## Xenopus laevis lig1 DNA ligase

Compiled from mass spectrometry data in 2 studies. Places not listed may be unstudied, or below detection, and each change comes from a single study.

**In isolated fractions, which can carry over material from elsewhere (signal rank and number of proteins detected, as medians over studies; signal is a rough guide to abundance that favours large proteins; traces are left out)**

egg extract, chromatin  rank 220 of 1100 (1 study)

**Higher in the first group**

UV-C irradiated DNA vs untreated DNA [sperm chromatin re-isolated from Xenopus laevis egg extract]: 2.9x (n=4)
UV-C (2000 J/m2) treated vs untreated sperm chromatin, both in mock-depleted extract [chromatin-bound proteins from sperm chromatin incubated in Xenopus laevis egg extract]: quantified only in UV mock (n=4)